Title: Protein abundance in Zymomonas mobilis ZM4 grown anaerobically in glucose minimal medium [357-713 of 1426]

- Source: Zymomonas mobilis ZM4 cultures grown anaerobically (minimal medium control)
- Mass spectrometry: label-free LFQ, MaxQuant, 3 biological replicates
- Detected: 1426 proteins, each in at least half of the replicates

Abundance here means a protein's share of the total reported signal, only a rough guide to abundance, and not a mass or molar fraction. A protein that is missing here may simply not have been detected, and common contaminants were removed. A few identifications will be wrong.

serine-type D-Ala-D-Ala carboxypeptidase (ZMO1089): 450 ppm; Peptidase S9B dipeptidylpeptidase IV domain protein (ZMO1408): 450 ppm; Peptidase M16 domain protein (ZMO1423): 450 ppm; FAS1-like dehydratase domain-containing protein (ZMO0486): 440 ppm; Citrate synthase (ZMO1963): 440 ppm; Threonine dehydratase (ZMO1275): 440 ppm; Gamma-glutamyl phosphate reductase (proA): 440 ppm; Peptidase U62 modulator of DNA gyrase (ZMO1135): 440 ppm; ComF family protein (ZMO2015): 440 ppm; Acyl carrier protein (acpP): 430 ppm; Short-chain dehydrogenase/reductase SDR (ZMO0169): 430 ppm; Dihydroorotase (ZMO0792): 430 ppm; Apolipoprotein A1/A4/E (ZMO1959): 430 ppm; Parvulin-like PPIase (ZMO1312): 430 ppm.
ZMO1640: 430 ppm; Flagellin (ZMO0629): 420 ppm; UDP-N-acetylmuramoyl-L-alanyl-D-glutamate--2,6-diaminopimelate ligase (murE): 420 ppm; fructose-bisphosphate aldolase (ZMO0179): 420 ppm; Single-stranded DNA-binding protein (ZMO1542): 420 ppm; Oligopeptidase B (ZMO0490): 420 ppm; L-serine dehydratase (ZMO0189): 420 ppm; TPR repeat-containing protein (ZMO0756): 420 ppm; ZMO0271: 420 ppm; UDP-glucose 6-dehydrogenase (ZMO0819): 410 ppm; Membrane protein insertase YidC (yidC): 410 ppm; Arginine/ornithine succinyltransferase subunit (ZMO0657): 410 ppm; ZMO0198: 410 ppm; Glutamate 5-kinase (proB): 410 ppm.
ZMO0804: 410 ppm; Peptide chain release factor 1 (prfA): 400 ppm; Efflux transporter, RND family, MFP subunit (ZMO1430): 400 ppm; Chaperone protein DnaJ (dnaJ): 400 ppm; D-alanine--D-alanine ligase (ddl): 400 ppm; Metallophosphoesterase (ZMO0131): 400 ppm; Alpha/beta hydrolase fold protein (ZMO1406): 400 ppm; ZMO1913: 400 ppm; OsmC family protein (ZMO0693): 400 ppm; Cobaltochelatase subunit CobT (ZMO1543): 400 ppm; 2-hydroxyacid dehydrogenase homolog (ddh): 390 ppm; Inner membrane protein (ZMO1901): 390 ppm; S-(hydroxymethyl)glutathione dehydrogenase (ZMO1722): 390 ppm; NAD(P)H dehydrogenase (quinone) (trpR): 390 ppm.
ZMO0669: 390 ppm; histidine kinase (ZMO1323): 390 ppm; Small ribosomal subunit protein bS20 (rpsT): 390 ppm; Phosphoribosylformylglycinamidine synthase subunit PurQ (purQ): 390 ppm; Alcohol dehydrogenase GroES domain protein (ZMO1993): 380 ppm; Cellulose synthase operon C domain protein (ZMO1085): 380 ppm; 5-aminolevulinate synthase (ZMO1198): 380 ppm; MJ0042 family finger-like protein (ZMO0414): 380 ppm; Penicillin-binding protein, 1A family (ZMO0499): 380 ppm; Efflux transporter, RND family, MFP subunit (ZMO0779): 380 ppm; Outer membrane chaperone Skp (OmpH) (ZMO1147): 380 ppm; Peptidase M28 (ZMO0145): 380 ppm; FeS assembly protein SufB (ZMO0423): 380 ppm; 4-hydroxy-tetrahydrodipicolinate reductase (dapB): 380 ppm.
Adenylate kinase (adk): 380 ppm; Cysteine desulfurase (ZMO0427): 380 ppm; Tol-pal system protein YbgF (ZMO1657): 370 ppm; Bifunctional protein GlmU (glmU): 370 ppm; ZMO0348: 370 ppm; PhoH-like protein (ZMO0075): 370 ppm; 5'-nucleotidase SurE (surE): 370 ppm; Gluconate 2-dehydrogenase (Acceptor) (ZMO0788): 360 ppm; Type I restriction modification DNA specificity domain-containing protein (ZMO1933): 360 ppm; GTP pyrophosphokinase rsh (ZMO0086): 350 ppm; Hopanoid biosynthesis associated membrane protein HpnM (ZMO0876): 350 ppm; Glutathione peroxidase (ZMO1740): 350 ppm; Chorismate synthase (aroC): 350 ppm; ZMO0200: 350 ppm.
Transcriptional regulator, MucR family (ZMO1412): 350 ppm; ZMO0743: 350 ppm; Oxidoreductase domain protein (ZMO1844): 350 ppm; tRNA-specific 2-thiouridylase MnmA (mnmA): 340 ppm; Chaperone DnaJ domain protein (ZMO1690): 340 ppm; Presqualene diphosphate synthase (hpnD): 340 ppm; Polysaccharide export protein (ZMO0911): 340 ppm; ZMO1758: 340 ppm; Inositol monophosphatase (ZMO1518): 330 ppm; Uncharacterized protein (ZMO1718): 330 ppm; Large ribosomal subunit protein bL33 (rpmG): 330 ppm; ABC transporter, conserved site (ZMO0572): 330 ppm; Small ribosomal subunit protein uS14 (rpsN): 330 ppm; N-succinylarginine dihydrolase (astB): 330 ppm.
26 kDa periplasmic immunogenic protein (ZMO0286): 330 ppm; Aldose 1-epimerase (ZMO0945): 330 ppm; Glycine--tRNA ligase alpha subunit (glyQ): 330 ppm; Ribonucleoside-diphosphate reductase subunit beta (ZMO0443): 330 ppm; Imidazole glycerol phosphate synthase subunit HisH (hisH): 330 ppm; Histone family protein DNA-binding protein (ZMO0244): 330 ppm; Transcriptional regulator, LysR family (ZMO0781): 330 ppm; tetrahydrofolate synthase (ZMO0582): 320 ppm; ZMOp408: 320 ppm; Glucose facilitated diffusion protein (glf): 320 ppm; ZMO0256: 320 ppm; TonB-dependent siderophore receptor (ZMO0188): 320 ppm; Large ribosomal subunit protein bL20 (rplT): 310 ppm; Polyprenyl synthetase (ZMO0855): 310 ppm.
FAD dependent oxidoreductase (ZMO1441): 310 ppm; N-carbamoylputrescine amidase (ZMO1370): 310 ppm; ZMO1814: 310 ppm; mannose-1-phosphate guanylyltransferase (ZMO1233): 310 ppm; Short-chain dehydrogenase/reductase SDR (ZMO0797): 310 ppm; UDP-N-acetylglucosamine--N-acetylmuramyl-(pentapeptide) pyrophosphoryl-undecaprenol N-acetylglucosamine transferase (murG): 300 ppm; Hydroxylamine reductase (hcp): 300 ppm; Efflux transporter, RND family, MFP subunit (ZMO0287): 300 ppm; Glucosamine inositolphosphorylceramide transferase 1 N-terminal domain-containing protein (ZMO1442): 300 ppm; Pyruvate formate-lyase-activating enzyme (ZMO1569): 300 ppm; Carboxyl-terminal protease (ZMO1667): 300 ppm; Uncharacterized protein (ZMO0270): 300 ppm; 4-hydroxythreonine-4-phosphate dehydrogenase (pdxA): 300 ppm; DUF3617 family protein (ZMO1251): 300 ppm.
Alpha/beta fold family hydrolase-like protein (ZMO1021): 300 ppm; Pseudouridine synthase (ZMO0576): 300 ppm; Cytochrome-c peroxidase (ZMO1136): 290 ppm; NAD-dependent epimerase/dehydratase (ZMO1374): 290 ppm; Mandelate racemase/muconate lactonizing protein (ZMO1264): 290 ppm; Sulfate adenylyltransferase subunit 2 (cysD): 290 ppm; Acid phosphatase (phoC): 290 ppm; Acetylglutamate kinase (argB): 290 ppm; Glucose-methanol-choline oxidoreductase (ZMO0787): 290 ppm; 3-mercaptopyruvate sulfurtransferase (ZMO1460): 290 ppm; Uncharacterized protein (ZMO1763): 290 ppm; Ubiquinone/menaquinone biosynthesis C-methyltransferase UbiE (ubiE): 290 ppm; CBS domain containing protein (ZMO0073): 290 ppm; Hsp33 protein (ZMO0410): 290 ppm.
Cytochrome c biogenesis protein transmembrane region (ZMO1389): 290 ppm; Dyp-type peroxidase family (ZMO1573): 290 ppm; ZMO1871: 280 ppm; ZMO2003: 280 ppm; FeS assembly ATPase SufC (ZMO0425): 280 ppm; ZMOp126: 280 ppm; H+transporting two-sector ATPase delta/epsilon subunit (ZMO0242): 280 ppm; SapC family protein (ZMO1009): 280 ppm; Dual-specificity RNA methyltransferase RlmN (rlmN): 280 ppm; ZMO1646: 280 ppm; ZMO0671: 270 ppm; Large-conductance mechanosensitive channel (mscL): 270 ppm; Pseudouridine synthase (ZMO0439): 270 ppm; ZMO0570: 270 ppm.
Tryptophan synthase alpha chain (trpA): 270 ppm; Ribosomal protein uS12 methylthiotransferase RimO (rimO): 270 ppm; D-isomer specific 2-hydroxyacid dehydrogenase NAD-binding protein (ZMO0157): 260 ppm; Aromatic-amino-acid transaminase (ZMO0937): 260 ppm; Guanylate kinase (gmk): 260 ppm; NADH:flavin oxidoreductase/NADH oxidase (ZMO1885): 260 ppm; Aldose 1-epimerase (ZMO0889): 260 ppm; Peptidyl-prolyl cis-trans isomerase (ZMO0853): 260 ppm; DEAD-box ATP-dependent RNA helicase RhpA (ZMO1214): 260 ppm; Transcriptional regulator, CarD family (ZMO0221): 260 ppm; aminodeoxychorismate synthase (ZMO0113): 260 ppm; adenosine deaminase (ZMO0655): 260 ppm; ZMO1478: 260 ppm; 3-deoxy-D-manno-octulosonate cytidylyltransferase (ZMO1489): 260 ppm.
ZMO1384: 260 ppm; ZMO0863: 250 ppm; Tyrosine--tRNA ligase (tyrS): 250 ppm; ZMO1924: 250 ppm; ZMO1411: 250 ppm; ZMO0827: 250 ppm; Glyoxalase/bleomycin resistance protein/dioxygenase (ZMO0760): 250 ppm; Levansucrase (sacB): 250 ppm; Glutamate--cysteine ligase (ZMO1556): 250 ppm; Lipopolysaccharide biosynthesis protein (ZMO0908): 250 ppm; RND efflux system, outer membrane lipoprotein, NodT family (ZMO1525): 250 ppm; Acetolactate synthase small subunit (ZMO1140): 250 ppm; RNA methyltransferase, TrmH family, group 3 (ZMO0232): 250 ppm; Flagellar hook-associated protein 1 (ZMO0605): 250 ppm.
ZMO0332: 250 ppm; Queuine tRNA-ribosyltransferase (tgt): 240 ppm; Phosphoglucosamine mutase (glmM): 240 ppm; Hopanoid-associated sugar epimerase (ZMO0867): 240 ppm; Protein-disulfide isomerase-like protein (ZMO1675): 240 ppm; Pyridoxine 5'-phosphate synthase (pdxJ): 240 ppm; Squalene-hopene cyclase (ZMO1548): 240 ppm; GTPase Obg (obg): 240 ppm; ZMO1812: 240 ppm; Cytoplasmic protein (ZMO0857): 240 ppm; Aminotransferase class I and II (ZMO0560): 240 ppm; Methylenetetrahydrofolate--tRNA-(uracil-5-)-methyltransferase TrmFO (trmFO): 230 ppm; Flagellum-specific ATP synthase (ZMO0637): 230 ppm; Extracellular ligand-binding receptor (ZMO1760): 230 ppm.
Basal-body rod modification protein FlgD (ZMO0612): 230 ppm; Phosphoribosyltransferase (ZMO0656): 230 ppm; ZMO0354: 230 ppm; tRNA-2-methylthio-N(6)-dimethylallyladenosine synthase (miaB): 230 ppm; DUF2141 domain-containing protein (ZMO0148): 220 ppm; Endoribonuclease L-PSP (ZMO0251): 220 ppm; Transcriptional regulator, XRE family (ZMO1656): 220 ppm; ZMO0899: 220 ppm; Diaminopimelate epimerase (dapF): 220 ppm; Glutamine amidotransferase of anthranilate synthase (ZMO0201): 220 ppm; ZMO0583: 220 ppm; Alkaline phosphatase PhoD (phoD): 220 ppm; Fmu (Sun) domain protein (ZMO0017): 220 ppm; Transporter (ZMO0361): 210 ppm.
Hopanoid biosynthesis associated RND transporter like protein HpnN (ZMO1599): 210 ppm; Sporulation domain protein (ZMO0840): 210 ppm; Aldo/keto reductase (ZMO0062): 210 ppm; DNA ligase (ligA): 210 ppm; TIR protein (ZMO1589): 210 ppm; VacJ family lipoprotein (ZMO1749): 210 ppm; Two component transcriptional regulator, winged helix family (ZMO0478): 210 ppm; hydroxymethylpyrimidine kinase (ZMO1003): 210 ppm; ZMO0734: 210 ppm; Methionine synthase (ZMO1745): 210 ppm; ABC transporter related protein (ZMO0111): 210 ppm; Phosphate-binding protein PstS (ZMO1047): 210 ppm; Histidine triad (HIT) protein (ZMO1498): 210 ppm; Phosphodiesterase I (ZMO1604): 210 ppm.
Flagellar motor protein MotA (ZMO0603): 210 ppm; Transcriptional regulator, LacI family (ZMO1283): 200 ppm; CinA domain protein (ZMO1130): 200 ppm; Response regulator receiver protein (ZMO1405): 200 ppm; NHL repeat-containing protein (ZMO0072): 200 ppm; SufBD protein (ZMO0426): 200 ppm; PhnA protein (ZMO1845): 200 ppm; ZMO0038: 200 ppm; Lipoyl synthase (lipA): 200 ppm; FAD linked oxidase domain protein (ZMO1008): 200 ppm; N-acetyltransferase domain-containing protein (ZMO1400): 200 ppm; Glucose sorbosone dehydrogenase (ZMO0558): 200 ppm; MscS Mechanosensitive ion channel (ZMO1331): 200 ppm; Glutaredoxin (ZMO0753): 190 ppm.
Uncharacterized protein (ZMO0767): 190 ppm; DEAD/DEAH box helicase domain protein (ZMO1644): 190 ppm; ZMO1420: 190 ppm; TonB-dependent receptor (ZMO0979): 190 ppm; ZMOp418: 190 ppm; tRNA uridine 5-carboxymethylaminomethyl modification enzyme MnmG (mnmG): 190 ppm; Purine nucleoside permease (ZMO1451): 190 ppm; Nucleotidyl transferase (ZMO1100): 190 ppm; Ribosomal RNA small subunit methyltransferase H (rsmH): 190 ppm; HpcH/HpaI aldolase (ZMO0487): 190 ppm; Uncharacterized protein (ZMO0921): 190 ppm; Heparinase II/III family protein (ZMO0019): 190 ppm; RND efflux system, outer membrane lipoprotein, NodT family (ZMO0780): 190 ppm; 4-diphosphocytidyl-2C-methyl-D-erythritol synthase (ZMO0353): 190 ppm.
3'-5' exonuclease (ZMO0278): 190 ppm; PepSY-associated TM helix domain protein (ZMO1628): 190 ppm; Flagellin domain protein (ZMO0604): 180 ppm; Coproporphyrinogen-III oxidase (ZMO1364): 180 ppm; Efflux transporter, RND family, MFP subunit (ZMO0282): 180 ppm; ZMO1096: 180 ppm; RNA pyrophosphohydrolase (rppH): 180 ppm; Acriflavin resistance protein (ZMO1528): 180 ppm; Flagellar L-ring protein (flgH): 180 ppm; Flagellar M-ring protein FliF (ZMO0634): 180 ppm; ZMO0759: 180 ppm; UvrABC system protein B (uvrB): 180 ppm; ZMOp212: 180 ppm; DNA repair protein RecN (ZMO1956): 180 ppm.
Phosphoadenosine 5'-phosphosulfate reductase (cysH): 170 ppm; Phosphate import ATP-binding protein PstB (pstB): 170 ppm; UPF0303 protein ZMO1353 (ZMO1353): 170 ppm; ZMO1797: 170 ppm; RND efflux system, outer membrane lipoprotein, NodT family (ZMO0964): 170 ppm; Uncharacterized protein (ZMO1221): 170 ppm; ParB-like partition protein (ZMO1978): 170 ppm; ZMO1531: 170 ppm; ATP phosphoribosyltransferase (hisG): 170 ppm; Adenine deaminase (ZMO0971): 170 ppm; Hopanoid biosynthesis associated protein HpnK (ZMO0974): 170 ppm; ATP synthase F(0) sector subunit c (ZMO0668): 170 ppm; ZMOp124: 170 ppm; ATPase (ZMO0559): 170 ppm.
Phenazine biosynthesis protein PhzF family (ZMO1800): 170 ppm; Succinyl-diaminopimelate desuccinylase (dapE): 170 ppm; Palmitoyl-protein thioesterase ABHD10, mitochondrial (ZMO0764): 170 ppm; Glycerol-3-phosphate dehydrogenase [NAD(P)+] (gpsA): 160 ppm; uroporphyrinogen-III C-methyltransferase (ZMO1271): 160 ppm; ZMO0227: 160 ppm; UDP-N-acetylmuramoylalanine--D-glutamate ligase (murD): 160 ppm; Superoxide dismutase (ZMO1060): 160 ppm; ZMO1054: 160 ppm; ATP-dependent protease subunit HslV (hslV): 160 ppm; Chitooligosaccharide deacetylase (ZMO0654): 160 ppm; Cyclopropane-fatty-acyl-phospholipid synthase (ZMO1033): 160 ppm; MotA/TolQ/ExbB proton channel (ZMO0161): 160 ppm; ZMO0411: 160 ppm.
Lytic transglycosylase catalytic (ZMO0719): 160 ppm; SmpA/OmlA domain protein (ZMO1908): 160 ppm; ZMOp325: 160 ppm; Glycosyl transferase family 2 (ZMO0503): 160 ppm; Methyltransferase type 12 (ZMO0776): 160 ppm; ZMO2041: 160 ppm; Hydroxysqualene synthase (hpnC): 160 ppm; Molybdopterin-synthase adenylyltransferase (ZMO1192): 160 ppm; Ubiquinone biosynthesis hydroxylase, UbiH/UbiF/VisC/COQ6 family (ZMO1703): 160 ppm; Ppx/GppA phosphatase (ZMO0713): 150 ppm; Nitrogenase protein alpha chain (ZMO1824): 150 ppm; ferredoxin--NADP(+) reductase (ZMO1753): 150 ppm; Nif-specific regulatory protein (ZMO1816): 150 ppm; ZMO1303: 150 ppm.
4Fe-4S ferredoxin-type domain-containing protein (ZMO0021): 150 ppm; CheW protein (ZMO0078): 150 ppm; Sporulation domain protein (ZMO0803): 150 ppm; Two component transcriptional regulator, LytTR family (ZMO1738): 150 ppm; Replicative DNA helicase (ZMO0865): 150 ppm; Lytic transglycosylase catalytic (ZMO1186): 150 ppm; Cell shape-determining protein MreC (ZMO0356): 150 ppm; DUF4136 domain-containing protein (ZMO1641): 150 ppm; phosphoenolpyruvate--protein phosphotransferase (ZMO1651): 150 ppm; DNA translocase FtsK (ZMO1702): 150 ppm; Deoxyuridine 5'-triphosphate nucleotidohydrolase (dut): 150 ppm; Flagellar protein FliL (ZMO0642): 150 ppm; ZMO1507: 150 ppm; Ribonuclease D (rnd): 150 ppm.
Lipolytic protein G-D-S-L family (ZMO0444): 150 ppm; Probable potassium transport system protein Kup (kup): 150 ppm; ABC transporter related protein (ZMO1590): 150 ppm; Pyridoxal phosphate homeostasis protein (ZMO0142): 150 ppm; MiaB-like tRNA modifying enzyme (ZMO1071): 150 ppm; DNA 3'-5' helicase (ZMO0574): 150 ppm; Mammalian cell entry related domain protein (ZMO1016): 150 ppm; Pyridoxal-5'-phosphate-dependent protein beta subunit (ZMO0821): 150 ppm; MobA-like NTP transferase domain-containing protein (ZMO0107): 150 ppm; ZMO1190: 140 ppm; Methylenetetrahydrofolate reductase (ZMO1747): 140 ppm; Flagella basal body P-ring formation protein FlgA (ZMO0619): 140 ppm; Amidohydrolase (ZMO0312): 140 ppm; ZMO1698: 140 ppm.
Purine nucleoside permease (ZMO0970): 140 ppm; Dipeptide epimerase (ZMO1228): 140 ppm; Protein TolR (ZMO0162): 140 ppm; ZMO0836: 140 ppm; Permease YjgP/YjgQ family protein (ZMO1394): 140 ppm; Type I secretion outer membrane protein, TolC family (ZMO0253): 140 ppm; Imidazole glycerol phosphate synthase subunit HisF (hisF): 140 ppm; Flagellar basal-body rod protein FlgG (ZMO0609): 140 ppm; ZMO1229: 140 ppm; Antibiotic biosynthesis monooxygenase (ZMO1780): 140 ppm; Two component transcriptional regulator, winged helix family (ZMO1387): 140 ppm; GcrA cell cycle regulator (ZMO0407): 140 ppm; Pyridine nucleotide-disulfide oxidoreductase dimerization region (ZMO1211): 140 ppm; Glucose-methanol-choline oxidoreductase (ZMO1285): 140 ppm.
Flagellar P-ring protein (flgI): 140 ppm; Beta-lactamase (ZMO0103): 130 ppm; Fructose-1,6-bisphosphatase (ZMO0482): 130 ppm; Phage major head protein (ZMO0387): 130 ppm; prephenate dehydratase (ZMO1678): 130 ppm; Uncharacterized protein (ZMO0627): 130 ppm; Acriflavin resistance protein (ZMO0778): 130 ppm; Flagellar assembly protein FliH (ZMO0636): 130 ppm; YceI family protein (ZMO1334): 130 ppm; Translocation and assembly module TamB C-terminal domain-containing protein (ZMO1173): 130 ppm; DUF2141 domain-containing protein (ZMO1392): 130 ppm; Cysteine desulfurase (ZMO1022): 130 ppm; Import inner membrane translocase subunit Tim44 (ZMO1636): 130 ppm; ZMO1070: 130 ppm.
Transcriptional regulator, GntR family with aminotransferase domain (ZMO1944): 130 ppm; Phosphoribosyl-AMP cyclohydrolase (hisI): 130 ppm; Thioredoxin (ZMO1097): 130 ppm; Phosphatidylserine decarboxylase proenzyme (psd): 130 ppm; Peptidase M23 (ZMO1403): 130 ppm; ATPase-like protein (ZMO0124): 130 ppm; Bacterioferritin (ZMO1410): 130 ppm.